# 5'-tyrosyl-DNA phosphodiesterase (tdpt-1) in Caenorhabditis elegans

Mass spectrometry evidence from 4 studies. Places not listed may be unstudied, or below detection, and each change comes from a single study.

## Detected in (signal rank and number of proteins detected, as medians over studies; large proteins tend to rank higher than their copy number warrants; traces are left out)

• whole body | #2300 of 5700 (2 studies, 580 to 4000)
• whole animal | #3400 of 6000 (1 study)
• whole organism | #3700 of 5300 (1 study)

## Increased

• whole Caenorhabditis elegans worms | ufd-3 mutant vs wild type | 1.6-fold (n=3)